**Chlorocebus sabaeus MMUT – Methylmalonyl-CoA mutase**

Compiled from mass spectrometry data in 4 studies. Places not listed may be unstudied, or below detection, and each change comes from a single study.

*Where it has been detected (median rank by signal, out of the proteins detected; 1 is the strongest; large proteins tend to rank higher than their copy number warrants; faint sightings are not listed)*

  COS-7 cells; no. 2500 of 7900 (1 study)
  Vero E6 cells; no. 2000 of 5100 (2 studies, 1600 to 2400)
  Vero E6 cells (Chlorocebus sabaeus with Severe acute respiratory syndrome coronavirus 2); no. 2600 of 4400 (3 studies, 2000 to 2900)